Title: Small molecules in serum of young people with type 1 or type 2 diabetes (human, reversed-phase negative mode)

Serum was collected from children and young people with newly diagnosed type 1 or type 2 diabetes in a multi-centre longitudinal cohort, at baseline and at a follow-up more than three years later. The project aims to link exposure to perfluorinated alkyl substances with cardiometabolic risk in these patients. Metabolites were measured by untargeted reversed-phase chromatography and mass spectrometry in negative ion mode, which favours acids.

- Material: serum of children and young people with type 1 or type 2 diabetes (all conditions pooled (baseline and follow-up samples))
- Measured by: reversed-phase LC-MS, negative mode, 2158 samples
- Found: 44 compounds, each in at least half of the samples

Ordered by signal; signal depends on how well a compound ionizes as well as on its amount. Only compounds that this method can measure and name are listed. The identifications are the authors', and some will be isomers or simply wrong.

Uric acid; Linoleic acid: found in 2123 of 2158; Palmitic acid: found in 2116 of 2158; Phenylalanine; Palmitoleic acid: found in 1992 of 2158; Glutamine; Myristic acid: found in 2065 of 2158; Histidine; Tyrosine; Stearic acid: found in 2111 of 2158; Lauric acid: found in 2063 of 2158; Lysine: found in 2155 of 2158; Suberic acid: found in 2066 of 2158; Aspartic acid: found in 2052 of 2158; Proline; Uridine; Hippuric acid: found in 1850 of 2158; Serine; Glyceric acid; Gluconic acid: found in 2141 of 2158; Xanthine: found in 2156 of 2158; Cinnamic acid: found in 2149 of 2158.
Ureidopropionic acid: found in 2132 of 2158; Phenylacetic acid: found in 2072 of 2158; 3-(2-Hydroxyphenyl)propanoic acid: found in 2157 of 2158; Heptadecanoic acid: found in 2010 of 2158; Heptanoic acid: found in 2138 of 2158; Citramalic acid: found in 2118 of 2158; 12-Hydroxydodecanoic acid: found in 1984 of 2158; Acetylglycine: found in 2154 of 2158; N-Acetylneuraminic acid: found in 2089 of 2158; 5-Hydroxytryptophan: found in 1823 of 2158; Gulonolactone: found in 2113 of 2158; Aminoadipic acid: found in 2104 of 2158; 2-Oxoglutaric acid: found in 1229 of 2158; N-Acetylaspartic acid: found in 2139 of 2158; Pantothenic acid: found in 1954 of 2158; 5-Hydroxymethyluracil: found in 2076 of 2158; N-Acetyllysine: found in 1981 of 2158; Fucose: found in 2147 of 2158; N-Acetylglutamic acid: found in 1899 of 2158; N-Acetylasparagine: found in 2110 of 2158; Arachidic acid: found in 2078 of 2158; Guanidinosuccinic acid: found in 1235 of 2158.

Uric acid and free fatty acids, especially linoleic, palmitic, palmitoleic and myristic acids, dominate the list, as expected for negative-mode detection of serum. Compounds of dietary or gut-microbial origin, such as hippuric acid and cinnamic acid, are also present. The samples include baseline and follow-up draws from the same participants, so there are fewer individuals than samples.